**Pseudomonas putida Nitroreductase family protein (PP_4588)**

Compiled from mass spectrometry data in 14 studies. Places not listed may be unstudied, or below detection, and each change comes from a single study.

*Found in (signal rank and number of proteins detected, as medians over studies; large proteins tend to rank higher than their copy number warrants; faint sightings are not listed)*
• cultured cells  no. 660 of 2000 (14 studies, middle half 550 to 840)

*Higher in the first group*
• gacA deletion vs parent strain, in engineered Pseudomonas putida KT2440 strain 2162 cells: 3.9-fold (n=4)
• 30 mM NaF vs no NaF in PP_3125 deletion, in Pseudomonas putida KT2440 cells in early exponential growth: 2.1-fold (n=3)
• 0.2 mM NaF vs no NaF in crcB deletion, in Pseudomonas putida KT2440 cells in early exponential growth: 1.6-fold (n=3)

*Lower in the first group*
• 1 g/L isoprenol vs glucose, in Pseudomonas putida KT2440 wild-type cells carrying plasmid pTE518: 6.5-fold (n=2)
• 48 h vs 8 h in tubes, in Pseudomonas putida KT2440 engineered strain 2595: 1.7-fold (n=3)
• acetate-evolved clone vs parental strain, both grown in 100 mM acetate, in genome-reduced Pseudomonas putida KT2440 SEM1.4 cells grown on acetate minimal medium: 2.3-fold (n=4)
• gacA E197K and fabB L77P double mutant vs parental strain, both grown in 100 mM acetate, in genome-reduced Pseudomonas putida KT2440 SEM1.4 cells grown on acetate minimal medium: 1.8-fold (n=4)

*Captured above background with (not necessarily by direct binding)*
• PQQ8 probe vs native PQQ, in Pseudomonas putida KT2440 cells labeled in situ and enriched on streptavidin: 2.4-fold (n=4)
• PQQ2 probe vs native PQQ, in Pseudomonas putida KT2440 cells labeled in situ and enriched on streptavidin: 2.2-fold (n=4)